## TCDM_08350 – Acetyl-coenzyme A synthetase in Trypanosoma cruzi

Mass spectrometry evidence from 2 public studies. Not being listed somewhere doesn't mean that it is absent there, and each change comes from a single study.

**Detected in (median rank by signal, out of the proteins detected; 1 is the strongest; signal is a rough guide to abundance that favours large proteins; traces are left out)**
cultured cells; rank 390 of 3400 (2 studies, 310 to 460)
cultured cells (Trypanosoma cruzi with Rattus norvegicus); rank 1100 of 3100 (1 study)

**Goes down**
Trypanosoma cruzi Sylvio X10 amastigotes purified from infected H9-C2 cardiomyocyte cultures vs Trypanosoma cruzi Sylvio X10 epimastigotes from axenic culture | amastigotes vs epimastigotes | 2.6× (n=4)
Trypanosoma cruzi Sylvio X10 cell culture-derived trypomastigotes from infected H9-C2 cardiomyocyte cultures vs Trypanosoma cruzi Sylvio X10 epimastigotes from axenic culture | cell-derived trypomastigotes vs epimastigotes | 2.4× (n=4)